Mesocricetus auratus Pon2 Paraoxonase

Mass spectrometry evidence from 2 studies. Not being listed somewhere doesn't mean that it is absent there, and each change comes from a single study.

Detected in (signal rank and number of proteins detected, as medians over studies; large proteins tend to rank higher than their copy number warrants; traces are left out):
BHK-21 cells | no. 840 of 7000 (1 study)
inferior colliculus | no. 1000 of 5000 (1 study)

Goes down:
4 °C cold exposure vs 37 °C, in hamster BHK-21 fibroblast cells: 1.4-fold (n=4)